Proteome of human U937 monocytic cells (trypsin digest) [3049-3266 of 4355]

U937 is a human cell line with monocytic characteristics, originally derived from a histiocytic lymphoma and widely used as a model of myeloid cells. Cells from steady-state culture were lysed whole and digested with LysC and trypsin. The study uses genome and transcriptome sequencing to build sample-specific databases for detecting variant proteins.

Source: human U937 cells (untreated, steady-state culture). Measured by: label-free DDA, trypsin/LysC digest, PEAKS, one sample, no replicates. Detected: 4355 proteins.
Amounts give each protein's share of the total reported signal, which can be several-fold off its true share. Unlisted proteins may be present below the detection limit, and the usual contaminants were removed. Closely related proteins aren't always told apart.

{"symbol": "DCP1B", "name": "mRNA-decapping enzyme 1B", "share (ppm)": 9.5}
{"symbol": "ZNF687", "name": "Zinc finger protein 687", "share (ppm)": 9.5}
{"symbol": "DHRS7B", "name": "Dehydrogenase/reductase SDR family member 7B", "share (ppm)": 9.5}
{"symbol": "BST2", "name": "Bone marrow stromal antigen 2", "share (ppm)": 9.5}
{"symbol": "KRAS", "name": "GTPase KRas", "share (ppm)": 9.5}
{"symbol": "CBX4", "name": "E3 SUMO-protein ligase CBX4", "share (ppm)": 9.5}
{"symbol": "RPS19BP1", "name": "Active regulator of SIRT1", "share (ppm)": 9.5}
{"symbol": "NOM1", "name": "Nucleolar MIF4G domain-containing protein 1", "share (ppm)": 9.4}
{"symbol": "CSTF2T", "name": "Cleavage stimulation factor subunit 2 tau variant", "share (ppm)": 9.4}
{"symbol": "RFK", "name": "Riboflavin kinase", "share (ppm)": 9.4}
{"symbol": "MCAT", "name": "Malonyl-CoA-acyl carrier protein transacylase, mitochondrial", "share (ppm)": 9.3}
{"symbol": "OXNAD1", "name": "Oxidoreductase NAD-binding domain-containing protein 1", "share (ppm)": 9.3}
{"symbol": "BORCS6", "name": "BLOC-1-related complex subunit 6", "share (ppm)": 9.3}
{"symbol": "UBP1", "name": "Upstream-binding protein 1", "share (ppm)": 9.3}
{"symbol": "HPF1", "name": "Histone PARylation factor 1", "share (ppm)": 9.3}
{"symbol": "LLPH", "name": "Protein LLP homolog", "share (ppm)": 9.3}
{"symbol": "MSTO1", "name": "Protein misato homolog 1", "share (ppm)": 9.3}
{"symbol": "CENPO", "name": "Centromere protein O", "share (ppm)": 9.3}
{"symbol": "ACADS", "name": "Short-chain specific acyl-CoA dehydrogenase, mitochondrial", "share (ppm)": 9.3}
{"symbol": "POLRMT", "name": "DNA-directed RNA polymerase, mitochondrial", "share (ppm)": 9.3}
{"symbol": "WASHC3", "name": "WASH complex subunit 3", "share (ppm)": 9.3}
{"symbol": "MRI1", "name": "Methylthioribose-1-phosphate isomerase", "share (ppm)": 9.3}
{"symbol": "GPCPD1", "name": "Glycerophosphocholine phosphodiesterase GPCPD1", "share (ppm)": 9.3}
{"symbol": "GEMIN2", "name": "Gem-associated protein 2", "share (ppm)": 9.2}
{"symbol": "GLT8D1", "name": "Glycosyltransferase 8 domain-containing protein 1", "share (ppm)": 9.2}
{"symbol": "GNB1L", "name": "Guanine nucleotide-binding protein subunit beta-like protein 1", "share (ppm)": 9.2}
{"symbol": "ZNF217", "name": "Zinc finger protein 217", "share (ppm)": 9.2}
{"symbol": "HDAC6", "name": "Protein deacetylase HDAC6", "share (ppm)": 9.2}
{"symbol": "RPL26", "name": "Large ribosomal subunit protein uL24", "share (ppm)": 9.2}
{"symbol": "STX7", "name": "Syntaxin-7", "share (ppm)": 9.2}
{"symbol": "DNAJC13", "name": "DnaJ homolog subfamily C member 13", "share (ppm)": 9.2}
{"symbol": "CUSTOS", "name": "Protein CUSTOS", "share (ppm)": 9.2}
{"symbol": "WDR55", "name": "WD repeat-containing protein 55", "share (ppm)": 9.2}
{"symbol": "ZNF280C", "name": "Zinc finger protein 280C", "share (ppm)": 9.1}
{"symbol": "RMDN1", "name": "Regulator of microtubule dynamics protein 1", "share (ppm)": 9.1}
{"symbol": "AIDA", "name": "Axin interactor, dorsalization-associated protein", "share (ppm)": 9.1}
{"symbol": "BPNT2", "name": "Golgi-resident adenosine 3',5'-bisphosphate 3'-phosphatase", "share (ppm)": 9.1}
{"symbol": "RLF", "name": "Zinc finger protein Rlf", "share (ppm)": 9.1}
{"symbol": "ERGIC1", "name": "Endoplasmic reticulum-Golgi intermediate compartment protein 1", "share (ppm)": 9.1}
{"symbol": "RAB29", "name": "Ras-related protein Rab-7L1", "share (ppm)": 9.1}
{"symbol": "TBC1D10B", "name": "TBC1 domain family member 10B", "share (ppm)": 9.1}
{"symbol": "ACOX1", "name": "Peroxisomal acyl-coenzyme A oxidase 1", "share (ppm)": 9.1}
{"symbol": "LTA4H", "name": "Leukotriene A-4 hydrolase", "share (ppm)": 9}
{"symbol": "LILRA2", "name": "Leukocyte immunoglobulin-like receptor subfamily A member 2", "share (ppm)": 9}
{"symbol": "MRPL32", "name": "Large ribosomal subunit protein bL32m", "share (ppm)": 9}
{"symbol": "DHRS7", "name": "Dehydrogenase/reductase SDR family member 7", "share (ppm)": 9}
{"symbol": "CLPTM1", "name": "Putative lipid scramblase CLPTM1", "share (ppm)": 9}
{"symbol": "NT5DC1", "name": "5'-nucleotidase domain-containing protein 1", "share (ppm)": 9}
{"symbol": "B4GALT1", "name": "Beta-1,4-galactosyltransferase 1", "share (ppm)": 9}
{"symbol": "RAMAC", "name": "RNA guanine-N7 methyltransferase activating subunit", "share (ppm)": 9}
{"symbol": "ELL", "name": "RNA polymerase II elongation factor ELL", "share (ppm)": 9}
{"symbol": "APOE", "name": "Apolipoprotein E", "share (ppm)": 9}
{"symbol": "SIL1", "name": "Nucleotide exchange factor SIL1", "share (ppm)": 9}
{"symbol": "CBFB", "name": "Core-binding factor subunit beta", "share (ppm)": 9}
{"symbol": "POLR2H", "name": "DNA-directed RNA polymerases I, II, and III subunit RPABC3", "share (ppm)": 9}
{"symbol": "GID8", "name": "Glucose-induced degradation protein 8 homolog", "share (ppm)": 9}
{"symbol": "ARGLU1", "name": "Arginine and glutamate-rich protein 1", "share (ppm)": 9}
{"symbol": "TOPBP1", "name": "DNA topoisomerase 2-binding protein 1", "share (ppm)": 9}
{"symbol": "SH3BP1", "name": "SH3 domain-binding protein 1", "share (ppm)": 9}
{"symbol": "STAT5B", "name": "Signal transducer and activator of transcription 5B", "share (ppm)": 9}
{"symbol": "PREPL", "name": "Prolyl endopeptidase-like", "share (ppm)": 9}
{"symbol": "PIK3C3", "name": "Phosphatidylinositol 3-kinase catalytic subunit type 3", "share (ppm)": 9}
{"symbol": "ABCA3", "name": "Phospholipid-transporting ATPase ABCA3", "share (ppm)": 9}
{"symbol": "PRPF40A", "name": "Pre-mRNA-processing factor 40 homolog A", "share (ppm)": 8.9}
{"symbol": "TIGAR", "name": "Fructose-2,6-bisphosphatase TIGAR", "share (ppm)": 8.9}
{"symbol": "OTULIN", "name": "Ubiquitin thioesterase otulin", "share (ppm)": 8.9}
{"symbol": "ARMC9", "name": "LisH domain-containing protein ARMC9", "share (ppm)": 8.9}
{"symbol": "GCAT", "name": "2-amino-3-ketobutyrate coenzyme A ligase, mitochondrial", "share (ppm)": 8.9}
{"symbol": "GSE1", "name": "Genetic suppressor element 1", "share (ppm)": 8.9}
{"symbol": "SHC1", "name": "SHC-transforming protein 1", "share (ppm)": 8.9}
{"symbol": "FCAR", "name": "Immunoglobulin alpha Fc receptor", "share (ppm)": 8.9}
{"symbol": "TLE3", "name": "Transducin-like enhancer protein 3", "share (ppm)": 8.9}
{"symbol": "PTTG1IP", "name": "Pituitary tumor-transforming gene 1 protein-interacting protein", "share (ppm)": 8.9}
{"symbol": "LRRC57", "name": "Leucine-rich repeat-containing protein 57", "share (ppm)": 8.9}
{"symbol": "SYTL1", "name": "Synaptotagmin-like protein 1", "share (ppm)": 8.9}
{"symbol": "EXOSC4", "name": "Exosome complex component RRP41", "share (ppm)": 8.9}
{"symbol": "PDZD8", "name": "PDZ domain-containing protein 8", "share (ppm)": 8.8}
{"symbol": "CAMKK2", "name": "Calcium/calmodulin-dependent protein kinase kinase 2", "share (ppm)": 8.8}
{"symbol": "USP8", "name": "Ubiquitin carboxyl-terminal hydrolase 8", "share (ppm)": 8.8}
{"symbol": "NAXD", "name": "ATP-dependent (S)-NAD(P)H-hydrate dehydratase", "share (ppm)": 8.8}
{"symbol": "BCL10", "name": "B-cell lymphoma/leukemia 10", "share (ppm)": 8.8}
{"symbol": "DCTN4", "name": "Dynactin subunit 4", "share (ppm)": 8.7}
{"symbol": "DNAH11", "name": "Dynein axonemal heavy chain 11", "share (ppm)": 8.7}
{"symbol": "NDUFB9", "name": "NADH dehydrogenase [ubiquinone] 1 beta subcomplex subunit 9", "share (ppm)": 8.7}
{"symbol": "BRPF1", "name": "Peregrin", "share (ppm)": 8.7}
{"symbol": "S1PR4", "name": "Sphingosine 1-phosphate receptor 4", "share (ppm)": 8.7}
{"symbol": "ASPSCR1", "name": "Tether containing UBX domain for GLUT4", "share (ppm)": 8.7}
{"symbol": "TEX264", "name": "Testis-expressed protein 264", "share (ppm)": 8.7}
{"symbol": "IFI30", "name": "Gamma-interferon-inducible lysosomal thiol reductase", "share (ppm)": 8.7}
{"symbol": "UBE2G1", "name": "Ubiquitin-conjugating enzyme E2 G1", "share (ppm)": 8.7}
{"symbol": "CRYBG1", "name": "Beta/gamma crystallin domain-containing protein 1", "share (ppm)": 8.7}
{"symbol": "RBBP5", "name": "Retinoblastoma-binding protein 5", "share (ppm)": 8.7}
{"symbol": "MRPL4", "name": "Large ribosomal subunit protein uL4m", "share (ppm)": 8.6}
{"symbol": "IRGQ", "name": "Immunity-related GTPase family Q protein", "share (ppm)": 8.6}
{"symbol": "RSRC2", "name": "Arginine/serine-rich coiled-coil protein 2", "share (ppm)": 8.6}
{"symbol": "PIKFYVE", "name": "1-phosphatidylinositol 3-phosphate 5-kinase", "share (ppm)": 8.6}
{"symbol": "SH3GL1", "name": "Endophilin-A2", "share (ppm)": 8.6}
{"symbol": "DTL", "name": "Denticleless protein homolog", "share (ppm)": 8.6}
{"symbol": "PLS3", "name": "Plastin-3", "share (ppm)": 8.6}
{"symbol": "SIPA1L1", "name": "Signal-induced proliferation-associated 1-like protein 1", "share (ppm)": 8.6}
{"symbol": "MRPS23", "name": "Small ribosomal subunit protein mS23", "share (ppm)": 8.6}
{"symbol": "CORO1B", "name": "Coronin-1B", "share (ppm)": 8.6}
{"symbol": "ROGDI", "name": "Protein rogdi homolog", "share (ppm)": 8.5}
{"symbol": "BAG5", "name": "BAG family molecular chaperone regulator 5", "share (ppm)": 8.5}
{"symbol": "MRPL18", "name": "Large ribosomal subunit protein uL18m", "share (ppm)": 8.5}
{"symbol": "FCER2", "name": "Low affinity immunoglobulin epsilon Fc receptor", "share (ppm)": 8.5}
{"symbol": "DSP", "name": "Desmoplakin", "share (ppm)": 8.4}
{"symbol": "MSRB2", "name": "Methionine-R-sulfoxide reductase B2, mitochondrial", "share (ppm)": 8.4}
{"symbol": "NR2C2AP", "name": "Nuclear receptor 2C2-associated protein", "share (ppm)": 8.4}
{"symbol": "PRR12", "name": "Proline-rich protein 12", "share (ppm)": 8.4}
{"symbol": "ANKRD13A", "name": "Ankyrin repeat domain-containing protein 13A", "share (ppm)": 8.4}
{"symbol": "MSI2", "name": "RNA-binding protein Musashi homolog 2", "share (ppm)": 8.4}
{"symbol": "ATXN2", "name": "Ataxin-2", "share (ppm)": 8.4}
{"symbol": "RAB11B", "name": "Ras-related protein Rab-11B", "share (ppm)": 8.4}
{"symbol": "CDC16", "name": "Cell division cycle protein 16 homolog", "share (ppm)": 8.4}
{"symbol": "HS2ST1", "name": "Heparan sulfate 2-O-sulfotransferase 1", "share (ppm)": 8.3}
{"symbol": "PRKACA", "name": "cAMP-dependent protein kinase catalytic subunit alpha", "share (ppm)": 8.3}
{"symbol": "CYBC1", "name": "Cytochrome b-245 chaperone 1", "share (ppm)": 8.3}
{"symbol": "CLEC2A", "name": "C-type lectin domain family 2 member A", "share (ppm)": 8.3}
{"symbol": "HLTF", "name": "Helicase-like transcription factor", "share (ppm)": 8.3}
{"symbol": "TFIP11", "name": "Tuftelin-interacting protein 11", "share (ppm)": 8.3}
{"symbol": "HIVEP3", "name": "Transcription factor HIVEP3", "share (ppm)": 8.3}
{"symbol": "ZBTB40", "name": "Zinc finger and BTB domain-containing protein 40", "share (ppm)": 8.3}
{"symbol": "P3H3", "name": "Prolyl 3-hydroxylase 3", "share (ppm)": 8.3}
{"symbol": "ALKBH5", "name": "RNA demethylase ALKBH5", "share (ppm)": 8.3}
{"symbol": "DDX39A", "name": "ATP-dependent RNA helicase DDX39A", "share (ppm)": 8.3}
{"symbol": "CCDC88C", "name": "Protein Daple", "share (ppm)": 8.3}
{"symbol": "DGAT1", "name": "Diacylglycerol O-acyltransferase 1", "share (ppm)": 8.3}
{"symbol": "PDPR", "name": "Pyruvate dehydrogenase phosphatase regulatory subunit, mitochondrial", "share (ppm)": 8.3}
{"symbol": "IRF2", "name": "Interferon regulatory factor 2", "share (ppm)": 8.2}
{"symbol": "ZNF318", "name": "Zinc finger protein 318", "share (ppm)": 8.2}
{"symbol": "STX10", "name": "Syntaxin-10", "share (ppm)": 8.2}
{"symbol": "NDUFS8", "name": "NADH dehydrogenase [ubiquinone] iron-sulfur protein 8, mitochondrial", "share (ppm)": 8.2}
{"symbol": "ZNF787", "name": "Zinc finger protein 787", "share (ppm)": 8.2}
{"symbol": "LTBR", "name": "Tumor necrosis factor receptor superfamily member 3", "share (ppm)": 8.2}
{"symbol": "IRF8", "name": "Interferon regulatory factor 8", "share (ppm)": 8.2}
{"symbol": "NAA80", "name": "N-alpha-acetyltransferase 80", "share (ppm)": 8.2}
{"symbol": "DDX17", "name": "Probable ATP-dependent RNA helicase DDX17", "share (ppm)": 8.2}
{"symbol": "GPR180", "name": "Integral membrane protein GPR180", "share (ppm)": 8.1}
{"symbol": "STARD3", "name": "StAR-related lipid transfer protein 3", "share (ppm)": 8.1}
{"symbol": "DLST", "name": "Dihydrolipoyllysine-residue succinyltransferase component of 2-oxoglutarate dehydrogenase complex, mitochondrial", "share (ppm)": 8.1}
{"symbol": "SEPHS2", "name": "Selenide, water dikinase 2", "share (ppm)": 8.1}
{"symbol": "RDX", "name": "Radixin", "share (ppm)": 8.1}
{"symbol": "THAP11", "name": "THAP domain-containing protein 11", "share (ppm)": 8.1}
{"symbol": "TMEM209", "name": "Transmembrane protein 209", "share (ppm)": 8.1}
{"symbol": "LAMTOR2", "name": "Ragulator complex protein LAMTOR2", "share (ppm)": 8.1}
{"symbol": "PPP2R5C", "name": "Serine/threonine-protein phosphatase 2A 56 kDa regulatory subunit gamma isoform", "share (ppm)": 8}
{"symbol": "RELCH", "name": "RAB11-binding protein RELCH", "share (ppm)": 8}
{"symbol": "USF2", "name": "Upstream stimulatory factor 2", "share (ppm)": 8}
{"symbol": "ELOA", "name": "Elongin-A", "share (ppm)": 8}
{"symbol": "HELZ", "name": "Probable helicase with zinc finger domain", "share (ppm)": 8}
{"symbol": "IREB2", "name": "Iron-responsive element-binding protein 2", "share (ppm)": 8}
{"symbol": "AVEN", "name": "Cell death regulator Aven", "share (ppm)": 8}
{"symbol": "SDHAF4", "name": "Succinate dehydrogenase assembly factor 4, mitochondrial", "share (ppm)": 7.9}
{"symbol": "NDUFAF4", "name": "NADH dehydrogenase [ubiquinone] 1 alpha subcomplex assembly factor 4", "share (ppm)": 7.9}
{"symbol": "MAP4K1", "name": "Mitogen-activated protein kinase kinase kinase kinase 1", "share (ppm)": 7.9}
{"symbol": "IFIH1", "name": "Interferon-induced helicase C domain-containing protein 1", "share (ppm)": 7.9}
{"symbol": "MEF2D", "name": "Myocyte-specific enhancer factor 2D", "share (ppm)": 7.9}
{"symbol": "TK1", "name": "Thymidine kinase, cytosolic", "share (ppm)": 7.9}
{"symbol": "CNOT3", "name": "CCR4-NOT transcription complex subunit 3", "share (ppm)": 7.9}
{"symbol": "RNASEH1", "name": "Ribonuclease H1", "share (ppm)": 7.9}
{"symbol": "MYO5A", "name": "Unconventional myosin-Va", "share (ppm)": 7.8}
{"symbol": "TBCC", "name": "Tubulin-specific chaperone C", "share (ppm)": 7.8}
{"symbol": "RPS6KA5", "name": "Ribosomal protein S6 kinase alpha-5", "share (ppm)": 7.8}
{"symbol": "ZNF579", "name": "Zinc finger protein 579", "share (ppm)": 7.8}
{"symbol": "HDAC8", "name": "Histone deacetylase 8", "share (ppm)": 7.8}
{"symbol": "GSK3B", "name": "Glycogen synthase kinase-3 beta", "share (ppm)": 7.8}
{"symbol": "CXorf38", "name": "Uncharacterized protein CXorf38", "share (ppm)": 7.8}
{"symbol": "VPS4A", "name": "Vacuolar protein sorting-associated protein 4A", "share (ppm)": 7.8}
{"symbol": "TRUB1", "name": "Pseudouridylate synthase TRUB1", "share (ppm)": 7.8}
{"symbol": "ARHGAP35", "name": "Rho GTPase-activating protein 35", "share (ppm)": 7.8}
{"symbol": "VPS39", "name": "Vam6/Vps39-like protein", "share (ppm)": 7.8}
{"symbol": "BRCC3", "name": "Lys-63-specific deubiquitinase BRCC36", "share (ppm)": 7.8}
{"symbol": "SGK3", "name": "Serine/threonine-protein kinase Sgk3", "share (ppm)": 7.8}
{"symbol": "PPL", "name": "Periplakin", "share (ppm)": 7.8}
{"symbol": "OAS3", "name": "2'-5'-oligoadenylate synthase 3", "share (ppm)": 7.8}
{"symbol": "RBM12B", "name": "RNA-binding protein 12B", "share (ppm)": 7.7}
{"symbol": "MEN1", "name": "Menin", "share (ppm)": 7.7}
{"symbol": "NACC1", "name": "Nucleus accumbens-associated protein 1", "share (ppm)": 7.7}
{"symbol": "ZNF414", "name": "Zinc finger protein 414", "share (ppm)": 7.7}
{"symbol": "PPIL3", "name": "Peptidyl-prolyl cis-trans isomerase-like 3", "share (ppm)": 7.7}
{"symbol": "UBR2", "name": "E3 ubiquitin-protein ligase UBR2", "share (ppm)": 7.7}
{"symbol": "COG7", "name": "Conserved oligomeric Golgi complex subunit 7", "share (ppm)": 7.7}
{"symbol": "CDA", "name": "Cytidine deaminase", "share (ppm)": 7.7}
{"symbol": "PIAS4", "name": "E3 SUMO-protein ligase PIAS4", "share (ppm)": 7.7}
{"symbol": "AGRN", "name": "Agrin", "share (ppm)": 7.7}
{"symbol": "LAS1L", "name": "Ribosomal biogenesis protein LAS1L", "share (ppm)": 7.7}
{"symbol": "SMN1", "name": "Survival motor neuron protein", "share (ppm)": 7.7}
{"symbol": "PHACTR3", "name": "Phosphatase and actin regulator 3", "share (ppm)": 7.7}
{"symbol": "ZBTB21", "name": "Zinc finger and BTB domain-containing protein 21", "share (ppm)": 7.7}
{"symbol": "WDR91", "name": "WD repeat-containing protein 91", "share (ppm)": 7.7}
{"symbol": "TSEN54", "name": "tRNA-splicing endonuclease subunit Sen54", "share (ppm)": 7.7}
{"symbol": "ZNF740", "name": "Zinc finger protein 740", "share (ppm)": 7.7}
{"symbol": "GNL3L", "name": "Guanine nucleotide-binding protein-like 3-like protein", "share (ppm)": 7.7}
{"symbol": "TMEM192", "name": "Transmembrane protein 192", "share (ppm)": 7.6}
{"symbol": "CENPT", "name": "Centromere protein T", "share (ppm)": 7.6}
{"symbol": "ATP11A", "name": "Phospholipid-transporting ATPase IH", "share (ppm)": 7.6}
{"symbol": "LRWD1", "name": "Leucine-rich repeat and WD repeat-containing protein 1", "share (ppm)": 7.6}
{"symbol": "ADPGK", "name": "ADP-dependent glucokinase", "share (ppm)": 7.5}
{"symbol": "UBE4B", "name": "Ubiquitin conjugation factor E4 B", "share (ppm)": 7.5}
{"symbol": "TOX4", "name": "TOX high mobility group box family member 4", "share (ppm)": 7.5}
{"symbol": "CENPQ", "name": "Centromere protein Q", "share (ppm)": 7.5}
{"symbol": "ACTR6", "name": "Actin-related protein 6", "share (ppm)": 7.5}
{"symbol": "NDUFAF3", "name": "NADH dehydrogenase [ubiquinone] 1 alpha subcomplex assembly factor 3", "share (ppm)": 7.5}
{"symbol": "COMMD1", "name": "COMM domain-containing protein 1", "share (ppm)": 7.5}
{"symbol": "NUP58", "name": "Nucleoporin p58/p45", "share (ppm)": 7.5}
{"symbol": "UBASH3B", "name": "Ubiquitin-associated and SH3 domain-containing protein B", "share (ppm)": 7.5}
{"symbol": "NFRKB", "name": "Nuclear factor related to kappa-B-binding protein", "share (ppm)": 7.4}
{"symbol": "SUMF2", "name": "Inactive C-alpha-formylglycine-generating enzyme 2", "share (ppm)": 7.4}
{"symbol": "CPSF4", "name": "Cleavage and polyadenylation specificity factor subunit 4", "share (ppm)": 7.4}
{"symbol": "SCAP", "name": "Sterol regulatory element-binding protein cleavage-activating protein", "share (ppm)": 7.4}
{"symbol": "NDUFB4", "name": "NADH dehydrogenase [ubiquinone] 1 beta subcomplex subunit 4", "share (ppm)": 7.4}
{"symbol": "TRIM65", "name": "E3 ubiquitin-protein ligase TRIM65", "share (ppm)": 7.4}
{"symbol": "RAD9A", "name": "Cell cycle checkpoint control protein RAD9A", "share (ppm)": 7.4}
{"symbol": "RUSF1", "name": "RUS family member 1", "share (ppm)": 7.4}
{"symbol": "CBX6", "name": "Chromobox protein homolog 6", "share (ppm)": 7.4}
{"symbol": "C19orf25", "name": "UPF0449 protein C19orf25", "share (ppm)": 7.4}
{"symbol": "PXK", "name": "PX domain-containing protein kinase-like protein", "share (ppm)": 7.4}